## ipo7 (Importin-7), Danio rerio

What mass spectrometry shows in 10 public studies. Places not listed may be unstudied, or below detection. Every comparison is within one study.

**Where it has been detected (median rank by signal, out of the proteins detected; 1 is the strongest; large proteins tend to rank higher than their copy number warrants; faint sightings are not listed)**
  sperm | #430 of 4700 (1 study)
  PAC2 cells | #580 of 6400 (1 study)
  gastrointestinal tract | #310 of 1700 (1 study)
  endothelial cells | #630 of 2000 (1 study)
  testis | #540 of 1100 (1 study)
  embryo | #870 of 2700 (2 studies, 810 to 940)
  larval trunk | #1500 of 5700 (1 study)
  liver | #1600 of 5200 (1 study)
  atrium | #1900 of 5300 (1 study)
  ventricle | #2100 of 5000 (1 study)

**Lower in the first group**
  day 28 (late stationary phase) vs day 4 (early exponential phase), in zebrafish PAC2 embryonic cell line cultured cells: 1.9× (n=3)
  day 18 (early stationary phase) vs day 7 (mid-exponential phase), in zebrafish PAC2 embryonic cell line cultured cells: 1.7× (n=3)